# Metabolites identified in the liquid of cooked sauerkraut (Brassica oleracea) by LC-MS/MS

Sauerkraut is cabbage fermented by lactic acid bacteria in its own brine. The liquid from cooked sauerkraut was extracted with ethanol and analysed by reverse-phase liquid chromatography with positive-mode tandem mass spectrometry. Names come from matching fragment spectra to libraries, so most of the liquid's metabolites are not covered.

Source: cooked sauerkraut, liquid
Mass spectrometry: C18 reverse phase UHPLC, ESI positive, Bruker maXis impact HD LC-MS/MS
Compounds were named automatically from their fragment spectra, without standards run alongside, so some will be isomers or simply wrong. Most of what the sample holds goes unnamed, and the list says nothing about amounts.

Adenine
Kynurenic acid
Sinapine
Tetrahydroharman-3-carboxylic acid
Tryptophan

Sinapine, a choline ester typical of cabbage and other Brassicaceae, also appears in the liquid, which suggests it leaches from the leaves. Kynurenic acid, a tryptophan metabolite, is known to occur in fermented vegetables and other foods.